Title: Schizosaccharomyces pombe SPCC965.09 Probable nitrilase C965.09

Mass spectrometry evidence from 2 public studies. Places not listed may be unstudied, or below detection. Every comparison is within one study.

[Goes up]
  Schizosaccharomyces pombe whole-cell lysates; phosphate-free medium for 4 h vs before starvation: 1.8-fold
  Schizosaccharomyces pombe whole-cell lysates; phosphate-free medium for 8 h vs before starvation: 1.9-fold
  Schizosaccharomyces pombe whole-cell lysates; phosphate-free medium for 12 h vs before starvation: 2-fold
  Schizosaccharomyces pombe whole-cell lysates; phosphate-free medium for 24 h vs before starvation: 2.3-fold
  culture medium of Schizosaccharomyces pombe cells grown in defined synthetic medium for 12 h; phosphate starvation for 12 h vs phosphate-replete medium: 2-fold (n=3)